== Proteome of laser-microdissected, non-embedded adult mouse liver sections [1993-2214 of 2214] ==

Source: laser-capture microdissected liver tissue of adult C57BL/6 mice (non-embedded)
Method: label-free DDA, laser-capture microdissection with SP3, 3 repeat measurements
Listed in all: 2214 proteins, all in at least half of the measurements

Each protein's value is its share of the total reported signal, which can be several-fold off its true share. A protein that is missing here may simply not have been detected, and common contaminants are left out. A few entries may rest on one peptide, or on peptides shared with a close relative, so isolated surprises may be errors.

Rank	Symbol	Description	Share (ppm)	Seen in
1993	Naxd	ATP-dependent (S)-NAD(P)H-hydrate dehydratase	16	2/3
1994	Ugt1a2	UDP-glucuronosyltransferase 1-2	16	3/3
1995	Gart	Trifunctional purine biosynthetic protein adenosine-3	16	3/3
1996	Slco1a6	Solute carrier organic anion transporter family member 1A6	16	3/3
1997	Cwf19l1	CWF19-like protein 1	16	2/3
1998	Itsn1	Intersectin-1	16	2/3
1999	Zfr	Zinc finger RNA-binding protein	16	3/3
2000	Ankrd28	Serine/threonine-protein phosphatase 6 regulatory ankyrin repeat subunit A	16	2/3
2001	Pdhx	Pyruvate dehydrogenase protein X component, mitochondrial	16	2/3
2002	Dtnb	Dystrobrevin beta	16	2/3
2003	Vamp7	Vesicle-associated membrane protein 7	16	2/3
2004	Vps4a	Vacuolar protein sorting-associated protein 4A	16	2/3
2005	Shtn1	Shootin-1	16	2/3
2006	Zc3h4	Zinc finger CCCH domain-containing protein 4	16	2/3
2007	Nrdc	Nardilysin	16	3/3
2008	Clmn	Calmin	16	2/3
2009	Wdr11	WD repeat-containing protein 11	16	2/3
2010	Gmps	GMP synthase [glutamine-hydrolyzing]	15	2/3
2011	Washc1	WASH complex subunit 1	15	3/3
2012	Tcea1	Transcription elongation factor A protein 1	15	2/3
2013	Surf6	Surfeit locus protein 6	15	2/3
2014	Fkbp15	FK506-binding protein 15	15	2/3
2015	Nosip	Nitric oxide synthase-interacting protein	15	3/3
2016	Acot1	Acyl-coenzyme A thioesterase 1	15	2/3
2017	C1qb	Complement C1q subcomponent subunit B	15	2/3
2018	Acacb	Acetyl-CoA carboxylase 2	15	2/3
2019	F12	Coagulation factor XII	15	2/3
2020	Pak1ip1	p21-activated protein kinase-interacting protein 1	15	3/3
2021	Usp7	Ubiquitin carboxyl-terminal hydrolase 7	15	3/3
2022	Mrps15	Small ribosomal subunit protein uS15m	15	2/3
2023	Rras2	Ras-related protein R-Ras2	15	2/3
2024	Postn	Periostin	15	3/3
2025	Mecp2	Methyl-CpG-binding protein 2	15	2/3
2026	Kif1b	Kinesin-like protein KIF1B	15	2/3
2027	Dcakd	Dephospho-CoA kinase domain-containing protein	15	2/3
2028	Ppfibp2	Liprin-beta-2	15	3/3
2029	U2af1	Splicing factor U2AF 35 kDa subunit	15	2/3
2030	Rbm26	RNA-binding protein 26	14	3/3
2031	Abca8b	ABC-type organic anion transporter ABCA8B	14	2/3
2032	Amy1	Alpha-amylase 1	14	3/3
2033	Nae1	NEDD8-activating enzyme E1 regulatory subunit	14	2/3
2034	Arhgef12	Rho guanine nucleotide exchange factor 12	14	2/3
2035	Snap47	Synaptosomal-associated protein 47	14	2/3
2036	Sema4g	Semaphorin-4G	14	2/3
2037	Lsm12	Protein LSM12	14	2/3
2038	Pdcd11	Protein RRP5 homolog	14	2/3
2039	Lgals8	Galectin-8	14	2/3
2040	Dync1li2	Cytoplasmic dynein 1 light intermediate chain 2	14	3/3
2041	Eefsec	Selenocysteine-specific elongation factor	14	2/3
2042	Vnn1	Pantetheinase	14	2/3
2043	Ranbp10	Ran-binding protein 10	14	3/3
2044	Gnl3	Guanine nucleotide-binding protein-like 3	14	3/3
2045	Txndc15	Thioredoxin domain-containing protein 15	14	3/3
2046	Camk2d	Calcium/calmodulin-dependent protein kinase type II subunit delta	14	3/3
2047	Mrps14	Small ribosomal subunit protein uS14m	13	2/3
2048	Cyp26a1	Cytochrome P450 26A1	13	2/3
2049	Macf1	Microtubule-actin cross-linking factor 1, isoforms 1/2/3/4	13	3/3
2050	Ankrd17	Ankyrin repeat domain-containing protein 17	13	3/3
2051	Cgnl1	Cingulin-like protein 1	13	2/3
2052	Mfap1b	Microfibrillar-associated protein 1B	13	3/3
2053	Txlna	Alpha-taxilin	13	2/3
2054	Tm6sf2	Transmembrane 6 superfamily member 2	13	2/3
2055	Cfi	Complement factor I	13	2/3
2056	Plbd1	Phospholipase B-like 1	13	2/3
2057	Hdhd3	Haloacid dehalogenase-like hydrolase domain-containing protein 3	13	2/3
2058	Nt5c3a	Cytosolic 5'-nucleotidase 3A	13	2/3
2059	Nek9	Serine/threonine-protein kinase Nek9	12	2/3
2060	Tbl3	Transducin beta-like protein 3	12	3/3
2061	Mprip	Myosin phosphatase Rho-interacting protein	12	3/3
2062	Kank2	KN motif and ankyrin repeat domain-containing protein 2	12	3/3
2063	Slc4a4	Electrogenic sodium bicarbonate cotransporter 1	12	2/3
2064	Marcks	Myristoylated alanine-rich C-kinase substrate	12	3/3
2065	Myh10	Myosin-10	12	2/3
2066	Ube4a	Ubiquitin conjugation factor E4 A	12	2/3
2067	Usp19	Ubiquitin carboxyl-terminal hydrolase 19	12	3/3
2068	Ivns1abp	Influenza virus NS1A-binding protein homolog	12	2/3
2069	Selenos	Selenoprotein S	12	2/3
2070	Cstf3	Cleavage stimulation factor subunit 3	12	2/3
2071	Hdac1	Histone deacetylase 1	12	2/3
2072	Dcps	m7GpppX diphosphatase	12	2/3
2073	Smarcd2	SWI/SNF-related matrix-associated actin-dependent regulator of chromatin subfamily D member 2	12	3/3
2074	Atl1	Atlastin-1	12	2/3
2075	Pdcd6	Programmed cell death protein 6	12	2/3
2076	Rrp9	U3 small nucleolar RNA-interacting protein 2	11	2/3
2077	Golim4	Golgi integral membrane protein 4	11	2/3
2078	Ppp1r21	Protein phosphatase 1 regulatory subunit 21	11	2/3
2079	Ankfy1	Rabankyrin-5	11	2/3
2080	Gfm2	Ribosome-releasing factor 2, mitochondrial	11	2/3
2081	Add3	Gamma-adducin	11	2/3
2082	Ik	Protein Red	11	2/3
2083	Vapa	Vesicle-associated membrane protein-associated protein A	11	2/3
2084	Cxadr	Coxsackievirus and adenovirus receptor homolog	11	3/3
2085	Mib1	E3 ubiquitin-protein ligase MIB1	11	2/3
2086	Nr3c1	Glucocorticoid receptor	11	2/3
2087	Mrpl48	Large ribosomal subunit protein mL48	11	2/3
2088	Lyar	Cell growth-regulating nucleolar protein	11	3/3
2089	Tspan9	Tetraspanin-9	11	2/3
2090	Tmed5	Transmembrane emp24 domain-containing protein 5	11	2/3
2091	Stag2	Cohesin subunit SA-2	11	2/3
2092	Arhgap5	Rho GTPase-activating protein 5	11	2/3
2093	Utp15	U3 small nucleolar RNA-associated protein 15 homolog	11	2/3
2094	Capn2	Calpain-2 catalytic subunit	11	2/3
2095	Tram1	Translocating chain-associated membrane protein 1	11	3/3
2096	Ssbp1	Single-stranded DNA-binding protein, mitochondrial	11	3/3
2097	Errfi1	ERBB receptor feedback inhibitor 1	11	2/3
2098	Smarcc2	SWI/SNF complex subunit SMARCC2	11	3/3
2099	Pgm3	Phosphoacetylglucosamine mutase	11	2/3
2100	Fcho2	F-BAR domain only protein 2	11	3/3
2101	Mrpl4	Large ribosomal subunit protein uL4m	10	2/3
2102	Pgam5	Serine/threonine-protein phosphatase PGAM5, mitochondrial	10	2/3
2103	Cert1	Ceramide transfer protein	10	3/3
2104	Vrk3	Serine/threonine-protein kinase VRK3	10	2/3
2105	Numb	Protein numb homolog	10	2/3
2106	Kpna6	Importin subunit alpha-7	10	2/3
2107	Sumo2	Small ubiquitin-related modifier 2	10	3/3
2108	Cpsf1	Cleavage and polyadenylation specificity factor subunit 1	10	3/3
2109	Trip12	E3 ubiquitin-protein ligase TRIP12	9.9	2/3
2110	Nostrin	Nostrin	9.8	2/3
2111	Glg1	Golgi apparatus protein 1	9.8	3/3
2112	Rbm15	RNA-binding protein 15	9.6	2/3
2113	Dnajb6	DnaJ homolog subfamily B member 6	9.6	2/3
2114	Wars1	Tryptophan--tRNA ligase, cytoplasmic	9.5	2/3
2115	Uba5	Ubiquitin-like modifier-activating enzyme 5	9.3	2/3
2116	Angptl3	Angiopoietin-related protein 3	9.3	2/3
2117	Trnt1	CCA tRNA nucleotidyltransferase 1, mitochondrial	9.3	2/3
2118	Brcc3	Lys-63-specific deubiquitinase BRCC36	9.3	2/3
2119	Rhbdd1	Rhomboid-related protein 4	9.3	2/3
2120	Ermp1	Endoplasmic reticulum metallopeptidase 1	9.2	2/3
2121	Parp12	Protein mono-ADP-ribosyltransferase PARP12	9.2	3/3
2122	F9	Coagulation factor IX	9	3/3
2123	Mepce	7SK snRNA methylphosphate capping enzyme	9	2/3
2124	Epb41l1	Band 4.1-like protein 1	9	2/3
2125	Ank1	Ankyrin-1	8.9	2/3
2126	Itpr2	Inositol 1,4,5-trisphosphate-gated calcium channel ITPR2	8.8	3/3
2127	Cmpk1	UMP-CMP kinase	8.8	2/3
2128	Stim1	Stromal interaction molecule 1	8.8	2/3
2129	Yipf5	Protein YIPF5	8.8	2/3
2130	Arhgap35	Rho GTPase-activating protein 35	8.8	2/3
2131	Ago2	Protein argonaute-2	8.7	2/3
2132	Snx9	Sorting nexin-9	8.7	3/3
2133	Slc25a23	Mitochondrial adenyl nucleotide antiporter SLC25A23	8.6	2/3
2134	Eif4e2	Eukaryotic translation initiation factor 4E type 2	8.6	2/3
2135	Aak1	AP2-associated protein kinase 1	8.4	2/3
2136	Cr1l	Complement component receptor 1-like protein	8.4	2/3
2137	Yme1l1	ATP-dependent zinc metalloprotease YME1L1	8.3	2/3
2138	Hectd1	E3 ubiquitin-protein ligase HECTD1	8.3	2/3
2139	Itgb3	Integrin beta-3	8.2	2/3
2140	Svil	Supervillin	8.2	3/3
2141	Plcb1	1-phosphatidylinositol 4,5-bisphosphate phosphodiesterase beta-1	8.1	2/3
2142	Chchd6	MICOS complex subunit Mic25	8	2/3
2143	Tbl1xr1	F-box-like/WD repeat-containing protein TBL1XR1	7.9	2/3
2144	Evi5	Ecotropic viral integration site 5 protein	7.8	2/3
2145	Pik3cb	Phosphatidylinositol 4,5-bisphosphate 3-kinase catalytic subunit beta isoform	7.8	2/3
2146	Pex11a	Peroxisomal membrane protein 11A	7.8	2/3
2147	Akt2	RAC-beta serine/threonine-protein kinase	7.7	2/3
2148	Elac2	Zinc phosphodiesterase ELAC protein 2	7.7	2/3
2149	Phactr4	Phosphatase and actin regulator 4	7.6	2/3
2150	Wdr48	WD repeat-containing protein 48	7.6	3/3
2151	Ctu2	Cytoplasmic tRNA 2-thiolation protein 2	7.6	3/3
2152	Fhip2a	FHF complex subunit HOOK interacting protein 2A	7.6	2/3
2153	Gprin3	G protein-regulated inducer of neurite outgrowth 3	7.5	3/3
2154	Lmbrd2	G-protein coupled receptor-associated protein LMBRD2	7.4	2/3
2155	Cnbp	CCHC-type zinc finger nucleic acid binding protein	7.4	2/3
2156	P01843	Ig lambda-1 chain C region	7.3	2/3
2157	Rabgap1	Rab GTPase-activating protein 1	7.3	2/3
2158	Mrpl13	Large ribosomal subunit protein uL13m	7.1	2/3
2159	Ranbp3	Ran-binding protein 3	7.1	2/3
2160	Ppp1r10	Serine/threonine-protein phosphatase 1 regulatory subunit 10	7	2/3
2161	Apoa5	Apolipoprotein A-V	6.9	2/3
2162	Rbm33	RNA-binding protein 33	6.7	3/3
2163	Pex1	Peroxisomal ATPase PEX1	6.7	3/3
2164	Eps15	Epidermal growth factor receptor substrate 15	6.6	2/3
2165	Nup214	Nuclear pore complex protein Nup214	6.6	2/3
2166	Sun2	SUN domain-containing protein 2	6.5	3/3
2167	Arl6ip4	ADP-ribosylation factor-like protein 6-interacting protein 4	6.4	2/3
2168	Zzef1	Zinc finger ZZ-type and EF-hand domain-containing protein 1	6.3	2/3
2169	Mlxipl	Carbohydrate-responsive element-binding protein	6.3	2/3
2170	Daam1	Disheveled-associated activator of morphogenesis 1	6.2	2/3
2171	Mat2b	Methionine adenosyltransferase 2 subunit beta	6.2	2/3
2172	Lamb2	Laminin subunit beta-2	6	2/3
2173	Myadm	Myeloid-associated differentiation marker	6	3/3
2174	Rbbp5	Retinoblastoma-binding protein 5	6	3/3
2175	Llgl2	LLGL scribble cell polarity complex component 2	5.9	2/3
2176	Supt6h	Transcription elongation factor SPT6	5.9	2/3
2177	Herpud1	Homocysteine-responsive endoplasmic reticulum-resident ubiquitin-like domain member 1 protein	5.9	2/3
2178	Tex2	Testis-expressed protein 2	5.7	2/3
2179	Ifih1	Interferon-induced helicase C domain-containing protein 1	5.6	3/3
2180	Cwc22	Pre-mRNA-splicing factor CWC22 homolog	5.4	2/3
2181	Znf598	E3 ubiquitin-protein ligase ZNF598	5.4	3/3
2182	Os9	Protein OS-9	5.3	2/3
2183	Ddx20	Probable ATP-dependent RNA helicase DDX20	5.2	3/3
2184	Fetub	Fetuin-B	5.2	2/3
2185	Wdr91	WD repeat-containing protein 91	5.2	2/3
2186	Stat1	Signal transducer and activator of transcription 1	5.1	2/3
2187	Kif21b	Kinesin-like protein KIF21B	5.1	3/3
2188	Maged1	Melanoma-associated antigen D1	4.9	2/3
2189	Snrnp40	U5 small nuclear ribonucleoprotein 40 kDa protein	4.9	2/3
2190	Rpap3	RNA polymerase II-associated protein 3	4.8	2/3
2191	Dhx29	ATP-dependent RNA helicase DHX29	4.7	3/3
2192	Plekha6	Pleckstrin homology domain-containing family A member 6	4.6	2/3
2193	Tmem176b	Transmembrane protein 176B	4.5	2/3
2194	Micu2	Calcium uptake protein 2, mitochondrial	4.5	3/3
2195	Ccdc51	Mitochondrial potassium channel	4.5	3/3
2196	Crmp1	Dihydropyrimidinase-related protein 1	4.3	2/3
2197	Bpnt1	3'(2'),5'-bisphosphate nucleotidase 1	4.3	2/3
2198	Rad21	Double-strand-break repair protein rad21 homolog	4.2	2/3
2199	Yif1a	Protein YIF1A	3.3	3/3
2200	Nvl	Nuclear valosin-containing protein-like	3.3	2/3
2201	Ybx3	Y-box-binding protein 3	3.3	2/3
2202	Stim2	Stromal interaction molecule 2	3.3	2/3
2203	Atrx	Transcriptional regulator ATRX	3.1	2/3
2204	Mrps11	Small ribosomal subunit protein uS11m	3	2/3
2205	Paxbp1	PAX3- and PAX7-binding protein 1	2.9	2/3
2206	Mios	GATOR2 complex protein MIOS	2.8	2/3
2207	Ncbp3	Nuclear cap-binding protein subunit 3	2.7	2/3
2208	Mink1	Misshapen-like kinase 1	2.7	3/3
2209	Gatad2b	Transcriptional repressor p66-beta	2.5	2/3
2210	Trmu	Mitochondrial tRNA-specific 2-thiouridylase 1	2.5	2/3
2211	Noc2l	Nucleolar complex protein 2 homolog	2	2/3
2212	Klhdc10	Kelch domain-containing protein 10	1.9	2/3
2213	Rufy1	RUN and FYVE domain-containing protein 1	1.4	2/3
2214	Tbc1d8b	TBC1 domain family member 8B	0.92	2/3